# Proteins of extracellular particles released by mouse HCA1 hepatocellular carcinoma cells (1 to 281 of 563)

HCA1 is a mouse hepatocellular carcinoma line that metastasizes to the lung. Here it expresses PalmGRET, a reporter in which a palmitoylation signal anchors a GFP–NanoLuc fusion to the inner membrane so that released particles can be imaged in animals. Extracellular particles, a mix of exomeres and small, medium and large vesicles, were collected from the conditioned medium, separated by gel electrophoresis and digested in-gel for protein identification.

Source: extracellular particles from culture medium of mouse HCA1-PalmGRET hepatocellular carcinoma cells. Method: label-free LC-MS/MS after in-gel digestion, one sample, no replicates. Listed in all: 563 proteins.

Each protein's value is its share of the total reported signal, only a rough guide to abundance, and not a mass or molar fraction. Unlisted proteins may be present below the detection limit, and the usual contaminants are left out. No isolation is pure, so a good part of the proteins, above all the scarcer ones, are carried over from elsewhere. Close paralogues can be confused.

| Gene | Description | Share (ppm) | Annotated in |
| --- | --- | --- | --- |
| Actg1 | Actin, cytoplasmic 2 | 81000 | cytoplasm and cytoskeleton |
| Mfge8 | Lactadherin | 56000 | membrane and secreted |
| Hspa8 | Heat shock cognate 71 kDa protein | 33000 | cytoplasm and melanosome |
| Pdcd6ip | Programmed cell death 6-interacting protein | 21000 | cytoplasm and cytosol |
| Anxa2 | Annexin A2 | 20000 | secreted and extracellular space |
| Sdcbp | Syntenin-1 | 12000 | cell junction and focal adhesion |
| Fv4 | MLV-related proviral Env polyprotein | 12000 | virion membrane and cell membrane |
| Ubb/Ubc/Uba52/… | Polyubiquitin-B | 9300 | cytoplasm and nucleus |
| Ptgfrn | Prostaglandin F2 receptor negative regulator | 8500 | endoplasmic reticulum and Golgi |
| Itga3 | Integrin alpha-3 | 8400 | cell membrane and cell projection |
| Actn4 | Alpha-actinin-4 | 8100 | nucleus and cytoplasm |
| Ehd1 | EH domain-containing protein 1 | 7000 | recycling endosome membrane and early endosome membrane |
| Itgb1 | Integrin beta-1 | 6600 | cell membrane and cell projection |
| Acta1/Actc1/Actg2/… | Actin, alpha skeletal muscle | 6300 | cytoplasm and cytoskeleton |
| Atp1a1 | Sodium/potassium-transporting ATPase subunit alpha-1 | 6100 | cell membrane and basolateral cell membrane |
| Cd9 | CD9 antigen | 5300 | cell membrane and membrane |
| Msn | Moesin | 5300 | cell membrane and cytoplasm |
| Eno1 | Alpha-enolase | 4900 | cytoplasm and cell membrane |
| Slc3a2 | Amino acid transporter heavy chain SLC3A2 | 4600 | apical cell membrane and cell membrane |
| Cfl1 | Cofilin-1 | 3500 | nucleus and cytoplasm |
| Tfrc | Transferrin receptor protein 1 | 3400 | cell membrane and melanosome |
| Ldha | L-lactate dehydrogenase A chain | 3300 | cytoplasm |
| Anxa1 | Annexin A1 | 3200 | nucleus and cytoplasm |
| Myof | Myoferlin | 3100 | cell membrane and nucleus |
| Anxa5 | Annexin A5 | 3000 |  |
| Cd81 | CD81 antigen | 3000 | cell membrane and basolateral cell membrane |
| Iqgap1 | Ras GTPase-activating-like protein IQGAP1 | 2800 | cell membrane and nucleus |
| Ezr | Ezrin | 2700 | apical cell membrane and cell projection |
| Gapdh | Glyceraldehyde-3-phosphate dehydrogenase | 2500 | cytoplasm and cytosol |
| Ehd2 | EH domain-containing protein 2 | 2300 | cell membrane and membrane |
| Hsp90ab1 | Heat shock protein HSP 90-beta | 2300 | cytoplasm and melanosome |
| Eef1a1 | Elongation factor 1-alpha 1 | 2200 | cytoplasm and nucleus |
| Gnai2 | Guanine nucleotide-binding protein G(i) subunit alpha-2 | 2200 | cytoplasm and cytoskeleton |
| Pkm | Pyruvate kinase PKM | 2200 | cytoplasm and nucleus |
| Ywhae | 14-3-3 protein epsilon | 2100 | nucleus and cytoplasm |
| Ehd4 | EH domain-containing protein 4 | 2000 | early endosome membrane and recycling endosome membrane |
| Epha2 | Ephrin type-A receptor 2 | 1900 | cell membrane and cell projection |
| Wdr1 | WD repeat-containing protein 1 | 1800 | cytoplasm and cytoskeleton |
| Actn1 | Alpha-actinin-1 | 1700 | cytoplasm and cytoskeleton |
| Igsf8 | Immunoglobulin superfamily member 8 | 1600 | cell membrane |
| Gnb1 | Guanine nucleotide-binding protein G(I)/G(S)/G(T) subunit beta-1 | 1600 |  |
| Ywhaz | 14-3-3 protein zeta/delta | 1600 | cytoplasm and melanosome |
| Rap1b | Ras-related protein Rap-1b | 1500 | cell membrane and cytoplasm |
| Tsg101 | Tumor susceptibility gene 101 protein | 1500 | cytoplasm and early endosome membrane |
| Aldoa | Fructose-bisphosphate aldolase A | 1500 | cytoplasm and myofibril |
| Itgb4 | Integrin beta-4 | 1500 | cell membrane and cell junction |
| Cd109 | CD109 antigen | 1400 | cell membrane |
| Bsg | Basigin | 1400 | cell membrane and photoreceptor inner segment |
| Cyfip1 | Cytoplasmic FMR1-interacting protein 1 | 1400 | cytoplasm and perinuclear region |
| Arf3/Arf1/Arf2 | ADP-ribosylation factor 3 | 1400 | Golgi and cytoplasm |
| Pgk1 | Phosphoglycerate kinase 1 | 1400 | cytoplasm and cytosol |
| Baiap2 | BAR/IMD domain-containing adapter protein 2 | 1300 | cytoplasm and membrane |
| Cd44 | CD44 antigen | 1300 | cell membrane and cell projection |
| Capn5 | Calpain-5 | 1300 |  |
| Anxa3 | Annexin A3 | 1300 |  |
| Gdi2 | Rab GDP dissociation inhibitor beta | 1300 | cytoplasm and membrane |
| Pabpc1 | Polyadenylate-binding protein 1 | 1200 | cytoplasm and stress granule |
| Lgals3 | Galectin-3 | 1200 | cytoplasm and nucleus |
| Lgals3bp | Galectin-3-binding protein | 1200 | secreted and extracellular space |
| Ppia | Peptidyl-prolyl cis-trans isomerase A | 1200 | cytoplasm and secreted |
| Slc2a1 | Solute carrier family 2, facilitated glucose transporter member 1 | 1100 | cell membrane and photoreceptor inner segment |
| Plxnb2 | Plexin-B2 | 1100 | cell membrane |
| Cyrib | CYFIP-related Rac1 interactor B | 1100 | membrane and mitochondrion |
| Rac1/Rac2 | Ras-related C3 botulinum toxin substrate 1 | 1100 | cell membrane and melanosome |
| Myadm | Myeloid-associated differentiation marker | 1100 | membrane |
| Anxa6 | Annexin A6 | 1100 | cytoplasm and melanosome |
| Itga6 | Integrin alpha-6 | 1100 | cell membrane |
| Actr3 | Actin-related protein 3 | 1100 | cytoplasm and cytoskeleton |
| Slc29a1 | Equilibrative nucleoside transporter 1 | 1100 | basolateral cell membrane and apical cell membrane |
| Mov10 | Putative helicase MOV-10 | 1100 | cytoplasm and p-body |
| Nrp2 | Neuropilin-2 | 1000 | membrane |
| Nrp1 | Neuropilin-1 | 1000 | mitochondrion and cell membrane |
| Ctnna1 | Catenin alpha-1 | 1000 | cytoplasm and cytoskeleton |
| Slc16a1 | Monocarboxylate transporter 1 | 970 | cell membrane and basolateral cell membrane |
| Flna | Filamin-A | 940 | cytoplasm and cell cortex |
| Slc7a1 | High affinity cationic amino acid transporter 1 | 920 | cell membrane |
| Gpc1 | Glypican-1 | 900 | cell membrane and endosome |
| Myh9 | Myosin-9 | 900 | cytoplasm and cytoskeleton |
| Smpdl3b | Acid sphingomyelinase-like phosphodiesterase 3b | 870 | secreted and cell membrane |
| H4c1 | Histone H4 | 870 | nucleus and chromosome |
| Plscr1 | Phospholipid scramblase 1 | 820 | cell membrane and nucleus |
| Actr2 | Actin-related protein 2 | 810 | cytoplasm and cytoskeleton |
| Itgav | Integrin alpha-V | 800 | cell membrane and cell junction |
| Rab10 | Ras-related protein Rab-10 | 790 | cytoplasmic vesicle membrane and Golgi |
| Arhgdia | Rho GDP-dissociation inhibitor 1 | 790 | cytoplasm |
| Cspg4 | Chondroitin sulfate proteoglycan 4 | 740 | cell membrane and apical cell membrane |
| Pgam1 | Phosphoglycerate mutase 1 | 740 |  |
| Cd151 | CD151 antigen | 720 | cell membrane |
| Pls3 | Plastin-3 | 720 | cytoplasm |
| Rras2 | Ras-related protein R-Ras2 | 720 | cell membrane and Golgi |
| Arpc2 | Actin-related protein 2/3 complex subunit 2 | 710 | cytoplasm and cytoskeleton |
| Anxa4 | Annexin A4 | 700 | zymogen granule membrane |
| Tubb5/Tubb2b/Tubb2a | Tubulin beta-5 chain | 690 | cytoplasm and cytoskeleton |
| Nckap1 | Nck-associated protein 1 | 680 | cell membrane and cell projection |
| Niban2 | Protein Niban 2 | 670 | cytoplasm and cytosol |
| Hist1h2bp/H2bc12/H2bc4/… | Histone H2B type 1-P | 670 | nucleus and chromosome |
| Ralb | Ras-related protein Ral-B | 660 | cell membrane and midbody |
| Cd63 | CD63 antigen | 660 | cell membrane and lysosome |
| Cd82 | CD82 antigen | 650 | cell membrane and cytoplasmic vesicle |
| Tspan4 | Tetraspanin-4 | 650 | membrane |
| Ankh | Mineralization regulator ANKH | 650 | cell membrane |
| Atp2b1 | Plasma membrane calcium-transporting ATPase 1 | 640 | cell membrane and basolateral cell membrane |
| Slc44a1 | Choline transporter-like protein 1 | 640 | cell membrane and mitochondrion |
| Myo1c | Unconventional myosin-Ic | 630 | cytoplasm and nucleus |
| Ctnnb1 | Catenin beta-1 | 630 | cytoplasm and nucleus |
| Vcl | Vinculin | 630 | cell membrane and cell junction |
| Rab5c | Ras-related protein Rab-5C | 620 | cell membrane and early endosome membrane |
| Tpi1 | Triosephosphate isomerase | 620 | cytoplasm |
| Abi1 | Abl interactor 1 | 620 | cytoplasm and nucleus |
| Vat1 | Synaptic vesicle membrane protein VAT-1 homolog | 610 | cytoplasm and mitochondrion |
| Itga5 | Integrin alpha-5 | 600 | cell membrane and cell junction |
| Slc16a3 | Monocarboxylate transporter 4 | 580 | cell membrane and basolateral cell membrane |
| Tspan9 | Tetraspanin-9 | 580 | membrane |
| H2ac11/Hist1h2af/H2ac4/… | Histone H2A type 1-G | 580 | nucleus and chromosome |
| Flot1 | Flotillin-1 | 580 | cell membrane and endosome |
| Ifitm3 | Interferon-induced transmembrane protein 3 | 580 | cell membrane and late endosome membrane |
| Fn1 | Fibronectin | 570 | secreted and extracellular space |
| Rab7a | Ras-related protein Rab-7a | 570 | cytoplasmic vesicle and phagosome membrane |
| Eef2 | Elongation factor 2 | 570 | cytoplasm and nucleus |
| S100a4 | Protein S100-A4 | 560 | secreted and nucleus |
| Alcam | CD166 antigen | 560 | cell membrane and cell projection |
| Sema3c | Semaphorin-3C | 550 | secreted |
| Marcks | Myristoylated alanine-rich C-kinase substrate | 540 | cell membrane and cytoplasm |
| Rdx | Radixin | 530 | cell membrane and cytoplasm |
| Atp1b1 | Sodium/potassium-transporting ATPase subunit beta-1 | 510 | cell membrane and apical cell membrane |
| H2-K1 | H-2 class I histocompatibility antigen, K-K alpha chain | 510 | membrane |
| Slc6a6 | Sodium- and chloride-dependent taurine transporter | 510 | cell membrane |
| ENSEMBL:ENSBTAP00000007350 | (Bos taurus) similar to Complement C4-A precursor | 500 |  |
| Flot2 | Flotillin-2 | 490 | cell membrane and membrane |
| Dnaja1 | DnaJ homolog subfamily A member 1 | 490 | membrane and cytoplasm |
| Ephx1 | Epoxide hydrolase 1 | 480 | microsome membrane and endoplasmic reticulum |
| S100a10 | Protein S100-A10 | 470 |  |
| Rhoa | Transforming protein RhoA | 440 | cell membrane and cytoplasm |
| Cd47 | Leukocyte surface antigen CD47 | 430 | cell membrane |
| Adam10 | Disintegrin and metalloproteinase domain-containing protein 10 | 430 | cell membrane and Golgi |
| Serpinb6 | Serpin B6 | 430 | cytoplasm |
| Capza2 | F-actin-capping protein subunit alpha-2 | 420 |  |
| Itgb3 | Integrin beta-3 | 420 | cell membrane and cell projection |
| Gprc5a | Retinoic acid-induced protein 3 | 420 | cell membrane |
| Glipr2 | Golgi-associated plant pathogenesis-related protein 1 | 420 | Golgi |
| Aqp1 | Aquaporin-1 | 410 | cell membrane |
| Rab6a/Rab6b | Ras-related protein Rab-6A | 410 | Golgi and cytoplasmic vesicle |
| Septin2 | Septin-2 | 410 | cytoplasm and cytoskeleton |
| Tln1 | Talin-1 | 410 | cell projection and ruffle membrane |
| Kirrel1 | Kin of IRRE-like protein 1 | 400 | cell membrane |
| Hspa1a/Hspa1b | Heat shock 70 kDa protein 1A | 400 | cytoplasm and nucleus |
| Gsn | Gelsolin | 400 | cytoplasm and cytoskeleton |
| Gpi | Glucose-6-phosphate isomerase | 400 | cytoplasm and secreted |
| Pfn1 | Profilin-1 | 380 | cytoplasm and cytoskeleton |
| Ftl1 | Ferritin light chain 1 | 380 | cytoplasm and cytoplasmic vesicle |
| Atp1b3 | Sodium/potassium-transporting ATPase subunit beta-3 | 370 | apical cell membrane and basolateral cell membrane |
| Arpc1b | Actin-related protein 2/3 complex subunit 1B | 370 | cytoplasm and cytoskeleton |
| Slc12a2 | Solute carrier family 12 member 2 | 370 | basolateral cell membrane |
| Ywhah | 14-3-3 protein eta | 370 | cytoplasm |
| Prdx1 | Peroxiredoxin-1 | 360 | cytoplasm |
| Rab11b | Ras-related protein Rab-11B | 360 | recycling endosome membrane and cytoplasmic vesicle |
| Cap1 | Adenylyl cyclase-associated protein 1 | 360 | cell membrane |
| Stom | Stomatin | 360 | cell membrane and cytoplasm |
| Gnas | Guanine nucleotide-binding protein G(s) subunit alpha isoforms XLas | 360 | cell membrane and apical cell membrane |
| Ano6 | Anoctamin-6 | 360 | cell membrane |
| Hras/Nras | GTPase HRas | 350 | cell membrane and Golgi |
| Arpc4 | Actin-related protein 2/3 complex subunit 4 | 350 | cytoplasm and cytoskeleton |
| Rap2b | Ras-related protein Rap-2b | 350 | recycling endosome membrane |
| Dlg1 | Disks large homolog 1 | 350 | cell membrane and basolateral cell membrane |
| Tpm3/Tpm2 | Tropomyosin alpha-3 chain | 340 | cytoplasm and cytoskeleton |
| Arrdc1 | Arrestin domain-containing protein 1 | 340 | cell membrane |
| Itga7 | Integrin alpha-7 | 330 | membrane |
| Eif4a1/Eif4a2 | Eukaryotic initiation factor 4A-I | 320 | cytoplasm and perinuclear region |
| Lnpep | Leucyl-cystinyl aminopeptidase | 310 | cell membrane and endomembrane system |
| Nme2 | Nucleoside diphosphate kinase B | 300 | cytoplasm and cell projection |
| Clca3a1 | Calcium-activated chloride channel regulator 3A-1 | 300 | cell membrane |
| Plxna1 | Plexin-A1 | 300 | cell membrane |
| Gja1 | Gap junction alpha-1 protein | 300 | cell membrane and cell junction |
| Slc1a4 | Neutral amino acid transporter A | 300 | membrane and melanosome |
| Capzb | F-actin-capping protein subunit beta | 290 | cytoplasm and cytoskeleton |
| Rab35 | Ras-related protein Rab-35 | 290 | cell membrane and membrane |
| Cltc | Clathrin heavy chain 1 | 290 | cytoplasmic vesicle membrane and membrane |
| Ahcy | Adenosylhomocysteinase | 290 | cytoplasm and melanosome |
| Wasf2 | Actin-binding protein WASF2 | 290 | cytoplasm and cytoskeleton |
| Mvp | Major vault protein | 290 | cytoplasm and nucleus |
| Stx4 | Syntaxin-4 | 280 | cell membrane and cell projection |
| Ist1 | IST1 homolog | 280 | cytoplasmic vesicle and cytoplasm |
| Slc7a5 | Large neutral amino acids transporter small subunit 1 | 280 | apical cell membrane and cell membrane |
| Slc1a5 | Neutral amino acid transporter B(0) | 270 | cell membrane and melanosome |
| Tspan8 | Tetraspanin-8 | 270 | cell membrane |
| Anxa7 | Annexin A7 | 260 |  |
| Cdk1 | Cyclin-dependent kinase 1 | 250 | nucleus and cytoplasm |
| Vps37b | Vacuolar protein sorting-associated protein 37B | 250 | late endosome membrane |
| Cdc42 | Cell division control protein 42 homolog | 250 | cell membrane and midbody |
| Ndrg1 | Protein NDRG1 | 250 | cytoplasm and cytosol |
| Clic1 | Chloride intracellular channel protein 1 | 250 | nucleus and cytoplasm |
| Plau | Urokinase-type plasminogen activator | 240 | secreted |
| Ywhag | 14-3-3 protein gamma | 230 | cytoplasm and cytosol |
| Slc38a2 | Sodium-coupled neutral amino acid symporter 2 | 230 | cell membrane |
| Anxa11 | Annexin A11 | 230 | cytoplasm and melanosome |
| S100a11 | Protein S100-A11 | 230 | cytoplasm and nucleus |
| Ncstn | Nicastrin | 230 | membrane and cytoplasmic vesicle membrane |
| Pacsin2 | Protein kinase C and casein kinase substrate in neurons protein 2 | 220 | cytoplasm and cytoskeleton |
| Tuba1c/Tuba1b/Tuba1a/… | Tubulin alpha-1C chain | 220 | cytoplasm and cytoskeleton |
| Hsp90aa1 | Heat shock protein HSP 90-alpha | 220 | nucleus and cytoplasm |
| Snap23 | Synaptosomal-associated protein 23 | 220 | cell membrane and synapse |
| Gstp1 | Glutathione S-transferase P 1 | 220 | cytoplasm and mitochondrion |
| Arpc3 | Actin-related protein 2/3 complex subunit 3 | 210 | cytoplasm and cytoskeleton |
| Col1a1 | Collagen alpha-1(I) chain | 210 | secreted and extracellular space |
| Tmem176b | Transmembrane protein 176B | 210 | nucleus |
| Cpne2 | Copine-2 | 210 | cytoplasm and nucleus |
| Lgals1 | Galectin-1 | 210 | secreted and extracellular space |
| Snx9 | Sorting nexin-9 | 210 | cytoplasmic vesicle membrane and cell membrane |
| Plaur | Urokinase plasminogen activator surface receptor | 200 | cell membrane and secreted |
| Vps4a | Vacuolar protein sorting-associated protein 4A | 190 | late endosome membrane and midbody |
| ENSEMBL:ENSBTAP00000032840 | (Bos taurus) similar to apolipoprotein B, partial | 190 |  |
| ENSEMBL:ENSBTAP00000014147 | (Bos taurus) 12 kDa protein | 190 |  |
| Gsto1 | Glutathione S-transferase omega-1 | 190 | cytoplasm and cytosol |
| Fth1 | Ferritin heavy chain | 190 | cytoplasm and cytoplasmic vesicle |
| Mvb12a | Multivesicular body subunit 12A | 190 | cytoplasm and cytoskeleton |
| Gprc5b | G-protein coupled receptor family C group 5 member B | 180 | cell membrane and cytoplasmic vesicle membrane |
| Fam234a | Protein FAM234A | 180 | membrane |
| Rab1a | Ras-related protein Rab-1A | 180 | Golgi and endoplasmic reticulum |
| Tagln2 | Transgelin-2 | 180 |  |
| Dnaja2 | DnaJ homolog subfamily A member 2 | 180 | membrane |
| ENSEMBL:ENSBTAP00000018574 | (Bos taurus) 55 kDa protein | 170 |  |
| Myl6 | Myosin light polypeptide 6 | 170 |  |
| Ywhab | 14-3-3 protein beta/alpha | 170 | cytoplasm and melanosome |
| Slco2a1 | Solute carrier organic anion transporter family member 2A1 | 170 | cell membrane and basal cell membrane |
| Cep55 | Centrosomal protein of 55 kDa | 170 | cytoplasm and cytoskeleton |
| Capg | Macrophage-capping protein | 170 | nucleus and cytoplasm |
| Brox | BRO1 domain-containing protein BROX | 170 | nucleus |
| Rab14 | Ras-related protein Rab-14 | 170 | recycling endosome and early endosome membrane |
| Rab8b | Ras-related protein Rab-8B | 160 | cell membrane and cytoplasmic vesicle |
| Epb41l2 | Band 4.1-like protein 2 | 160 | cytoplasm and cytoskeleton |
| Itga2b | Integrin alpha-IIb | 160 | membrane |
| Abcc1 | Multidrug resistance-associated protein 1 | 160 | cell membrane and basolateral cell membrane |
| Farp1 | FERM, ARHGEF and pleckstrin domain-containing protein 1 | 160 | cell membrane and synapse |
| Psat1 | Phosphoserine aminotransferase | 160 |  |
| Clic4 | Chloride intracellular channel protein 4 | 160 | cytoplasm and cytoskeleton |
| Ifitm2 | Interferon-induced transmembrane protein 2 | 160 | cell membrane and lysosome |
| Vcp | Transitional endoplasmic reticulum ATPase | 150 | cytoplasm and cytosol |
| Mmp14 | Matrix metalloproteinase-14 | 150 | cell membrane and melanosome |
| Chmp2a | Charged multivesicular body protein 2a | 150 | late endosome membrane and cytoplasm |
| Septin7 | Septin-7 | 150 | cytoplasm and chromosome |
| Dpysl2 | Dihydropyrimidinase-related protein 2 | 150 | cytoplasm and cytosol |
| Gnai3 | Guanine nucleotide-binding protein G(i) subunit alpha-3 | 150 | cytoplasm and cell membrane |
| Vps4b | Vacuolar protein sorting-associated protein 4B | 150 | late endosome membrane |
| Egfr | Epidermal growth factor receptor | 150 | cell membrane and endoplasmic reticulum |
| F3 | Tissue factor | 140 | membrane |
| Ly75 | Lymphocyte antigen 75 | 140 | membrane |
| Septin11/Septin6 | Septin-11 | 140 | cytoplasm and cytoskeleton |
| Itgb5 | Integrin beta-5 | 140 | cell membrane |
| Ctnnd1 | Catenin delta-1 | 140 | cell junction and adherens junction |
| Bst2 | Bone marrow stromal antigen 2 | 130 | Golgi and cell membrane |
| Ran | GTP-binding nuclear protein Ran | 130 | nucleus and cytoplasm |
| Capza1 | F-actin-capping protein subunit alpha-1 | 130 | cytoplasm and cytoskeleton |
| Gna13 | Guanine nucleotide-binding protein subunit alpha-13 | 130 | membrane and melanosome |
| Adss2 | Adenylosuccinate synthetase isozyme 2 | 130 | cytoplasm and mitochondrion |
| Chmp4b | Charged multivesicular body protein 4b | 120 | cytoplasm and cytosol |
| Rab2a/Rab2b | Ras-related protein Rab-2A | 120 | endoplasmic reticulum and melanosome |
| Cr1l | Complement component receptor 1-like protein | 120 | membrane |
| Dip2b | Disco-interacting protein 2 homolog B | 120 | cell projection and dendrite |
| Cystm1 | Cysteine-rich and transmembrane domain-containing protein 1 | 120 | membrane |
| Ywhaq | 14-3-3 protein theta | 120 | cytoplasm |
| Cttn | Src substrate cortactin | 120 | cytoplasm and cytoskeleton |
| Dstn | Destrin | 110 |  |
| Ano1 | Anoctamin-1 | 110 | apical cell membrane and presynapse |
| Gsta1/Gsta2 | Glutathione S-transferase A1 | 110 |  |
| Lrp1 | Prolow-density lipoprotein receptor-related protein 1 | 110 | cell membrane and membrane |
| Kpnb1 | Importin subunit beta-1 | 110 | cytoplasm and nucleus |
| Ppp1ca | Serine/threonine-protein phosphatase PP1-alpha catalytic subunit | 110 | cytoplasm and nucleus |
| Ptpra | Receptor-type tyrosine-protein phosphatase alpha | 100 | cell membrane and cell junction |
| Slc44a2 | Choline transporter-like protein 2 | 100 | cell membrane and mitochondrion |
| Nptn | Neuroplastin | 100 | cell membrane and postsynaptic density |
| Eno3 | Beta-enolase | 100 | cytoplasm |
| Adgre5 | Adhesion G protein-coupled receptor E5 | 99 | cell membrane and secreted |
| Rras | Ras-related protein R-Ras | 97 | cell membrane |
| Ppp2r1a | Serine/threonine-protein phosphatase 2A 65 kDa regulatory subunit A alpha isoform | 97 | cytoplasm and nucleus |
| Cask | Peripheral plasma membrane protein CASK | 96 | nucleus and cytoplasm |
| Cldnd1 | Claudin domain-containing protein 1 | 96 | cell junction and tight junction |
| Abcg2 | Broad substrate specificity ATP-binding cassette transporter ABCG2 | 95 | cell membrane and apical cell membrane |
| Efnb2 | Ephrin-B2 | 95 | cell membrane and cell junction |
| Lin7c | Protein lin-7 homolog C | 94 | cell membrane and basolateral cell membrane |
| Mvb12b | Multivesicular body subunit 12B | 94 | endosome and late endosome membrane |
| Golga7 | Golgin subfamily A member 7 | 94 | Golgi |

Well-known exosome and vesicle markers are detected, including Alix (Pdcd6ip), syntenin-1, Tsg101, the tetraspanins CD9 and CD81, lactadherin, Ptgfrn and Igsf8, alongside annexins, EHD proteins and integrins α3, β1 and β4. The retroviral envelope protein Fv4 ranks high, consistent with an endogenous provirus carried by some mouse strains and packaged into released particles. Values are each protein's percentage share of the total signal, not absolute amounts. Material harvested from culture medium can carry over serum proteins from the medium.